# Act – Actin, Oryza sativa

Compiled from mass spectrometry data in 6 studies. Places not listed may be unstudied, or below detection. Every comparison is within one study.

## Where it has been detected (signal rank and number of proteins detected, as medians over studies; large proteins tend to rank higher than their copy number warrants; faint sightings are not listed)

* shoot (Oryza sativa with Rhizoctonia solani) | #30 of 4300 (1 study)
* shoot | #31 of 4300 (1 study)
* seedling | #74 of 4200 (1 study)
* leaf (Oryza sativa with Schizotetranychus oryzae) | #100 of 510 (1 study)
* leaf | #460 of 3700 (4 studies, 63 to 3600)

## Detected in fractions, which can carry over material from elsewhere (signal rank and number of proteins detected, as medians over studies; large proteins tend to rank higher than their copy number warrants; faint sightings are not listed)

* shoot, extracellular vesicles | #69 of 3900 (1 study)
* shoot, extracellular vesicles (Oryza sativa with Rhizoctonia solani) | #81 of 3300 (1 study)